Rattus norvegicus Lysophosphatidic acid receptor 1 (Lpar1)

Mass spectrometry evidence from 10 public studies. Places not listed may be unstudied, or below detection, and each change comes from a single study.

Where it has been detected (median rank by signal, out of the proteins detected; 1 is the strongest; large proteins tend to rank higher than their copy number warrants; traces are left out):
  bone marrow mesenchymal stromal cells [#2000 of 7300 (1 study)]
  spinal cord [#2300 of 5500 (4 studies, 1600 to 3400)]
  hippocampus [#4200 of 8000 (3 studies, 2900 to 6600)]

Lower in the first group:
  angiotumoroid (tumor cells plus microvascular fragments) vs microvascular fragment spheroid [angiotumoroids of primary rat breast tumor cells co-cultured with adipose-derived microvascular fragments in low-attachment culture vs spheroids of rat adipose-derived microvascular fragments grown in low-attachment culture]: 1.7× (n=4)

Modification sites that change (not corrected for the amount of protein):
  S341 phosphorylation (P61794): TPA vs untreated [differentiated rat L6 myotubes]: 17× higher (n=3)